**Rpl23a (Large ribosomal subunit protein uL23), Rattus norvegicus**

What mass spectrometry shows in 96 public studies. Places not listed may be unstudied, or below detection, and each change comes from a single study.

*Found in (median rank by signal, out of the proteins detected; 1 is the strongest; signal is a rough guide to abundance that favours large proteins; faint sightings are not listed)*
  bone marrow mesenchymal stromal cells	#120 of 7300 (1 study)
  INS-1 cells	#100 of 5000 (1 study)
  R28 cells	#96 of 4200 (1 study)
  cultured neuronal cells	#130 of 6300 (1 study)
  atrial cardiomyocytes	#140 of 4400 (1 study)
  spleen	#120 of 2600 (1 study)
  submandibular gland	#180 of 4700 (1 study)
  INS-1E cells	#140 of 2500 (1 study)
  INS-1 832/13 cells	#190 of 3200 (1 study)
  prostate	#200 of 3900 (1 study)
  thymus	#210 of 3800 (1 study)
  testis	#190 of 3000 (4 studies, 100 to 230)
  spermatocytes	#230 of 4300 (1 study)
  RCS cells	#200 of 3400 (1 study)
  spermatids	#230 of 4200 (1 study)
  lung	#280 of 5100 (3 studies, 160 to 1300)
  skeletal muscle	#220 of 2600 (2 studies, 160 to 280)
  oligodendrocyte precursor cells	#330 of 3400 (1 study)
  liver	#320 of 3300 (11 studies, middle half 210 to 500)
  cardiac fibroblasts	#310 of 2800 (1 study)
  PC12 cells	#360 of 3600 (3 studies, 190 to 580)
  kidney	#380 of 4000 (6 studies, 170 to 900)
  blood	#240 of 1400 (1 study)
  liver microtissues	#200 of 880 (1 study)
  astrocytes	#410 of 3700 (1 study)
  cardiomyocytes	#410 of 3500 (4 studies, 230 to 530)
  primary hepatocytes	#330 of 2200 (1 study)
  Sertoli cells	#510 of 4400 (1 study)
  cerebellar white matter	#630 of 4900 (1 study)
  cerebellum molecular layer	#680 of 5100 (1 study)
  muscle	#370 of 1400 (1 study)
  cortical neurons	#680 of 4700 (1 study)
  heart ventricle	#470 of 2100 (1 study)
  cardiomyocyte-neuron co-culture	#520 of 2500 (1 study)
  bronchoalveolar lavage fluid	#380 of 1100 (1 study)
  ovary	#580 of 2400 (1 study)
  heart primordium	#1000 of 7200 (1 study)
  nucleus accumbens	#960 of 5900 (2 studies, 160 to 1800)
  plantaris muscle	#420 of 1100 (1 study)
  hippocampus	#840 of 4400 (7 studies, 350 to 2400)
  heart	#710 of 3000 (10 studies, middle half 620 to 940)
  right ventricle	#430 of 1000 (1 study)
  biotube graft	#540 of 1600 (1 study)
  medial prefrontal cortex	#920 of 4500 (1 study)
  ependymal cells	#490 of 1100 (1 study)
  brain	#830 of 3200 (7 studies, 440 to 1300)
  trigeminal ganglion	#1000 of 4800 (1 study)
  lateral septum	#940 of 3800 (1 study)
  primitive heart tube	#1300 of 7100 (1 study)
  medial amygdala	#1100 of 4500 (1 study)
  frontal cortex	#1200 of 5800 (2 studies, 860 to 1600)
  NR8383 macrophages	#600 of 1300 (1 study)
  NR8383 cells	#1000 of 3700 (2 studies, 580 to 1400)
  colon	#710 of 1800 (1 study)
  heart left ventricle	#970 of 3400 (3 studies, 700 to 1300)
  C6 cells	#630 of 1300 (1 study)
  spinal dorsal horn	#740 of 1700 (1 study)
  neocortex	#1100 of 3300 (1 study)
  visual cortex	#830 of 1900 (1 study)
  spinal cord	#1500 of 4900 (3 studies, 250 to 2200)

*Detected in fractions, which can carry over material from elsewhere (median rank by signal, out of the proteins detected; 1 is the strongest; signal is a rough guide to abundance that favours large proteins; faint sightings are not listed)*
  liver, microsomes	#71 of 5400 (1 study)
  spermatids, manchette	#110 of 1700 (1 study)
  brain, synaptic vesicles	#280 of 3200 (1 study)
  right ventricle, mitochondria	#260 of 2500 (1 study)
  cardiomyocytes, membranes and myofilaments	#410 of 1500 (1 study)
  hippocampus, synaptoneurosomes	#1000 of 3800 (1 study)
  frontal cortex, synaptosomes	#1900 of 6700 (1 study)

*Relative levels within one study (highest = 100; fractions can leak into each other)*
  liver 100, spleen 70, testis 47, kidney 43, down to brain 23
  liver 100, testis 65, kidney 55, brain 35

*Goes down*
  rat H9c2 myoblast cells | nanoceria vs untreated | 2.2-fold (n=3)
  rat RCS chondrosarcoma cells | Torin1 vs untreated, Fam134a knockout | 1.5-fold (n=4)

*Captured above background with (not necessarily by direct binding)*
  pull-downs from primary rat cortical neuron cultures | Lys63-ubiquitin pull-down vs control pull-down | 8.5-fold (n=3)
  RFP-Trap pull-downs from neonatal rat ventricular myocytes | PDE3A1-mCherry pull-down vs mCherry alone | 2.5-fold (n=3)
  streptavidin pull-downs of biotinylated proteins from neonatal rat ventricular cardiomyocytes expressing BioID2 | Cypher-BioID2 pull-down vs BioID2 alone | 3.8-fold (n=3)

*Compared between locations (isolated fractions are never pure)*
  Rattus norvegicus | brain vs liver | 2.8-fold lower (n=3)
  Rattus norvegicus | C6 glioma cells vs astrocytes | 1.5-fold lower (n=11)
  femoral bone tissue of rats | defect callus with scaffold vs contralateral bone, diabetic rats, 21 days | 2.4-fold higher (n=4)
  Rattus norvegicus | kidney vs liver | 1.9-fold lower (n=3)
  Rattus norvegicus | liver vs brain | 4-fold higher (n=8, technical repeats)
  Rattus norvegicus | lung vs kidney | 1.6-fold lower (n=4)
  Rattus norvegicus | skeletal muscle vs liver, both fresh frozen | 2.9-fold lower (n=4)
  Rattus norvegicus | testis vs liver, both fresh frozen | 1.8-fold lower (n=4)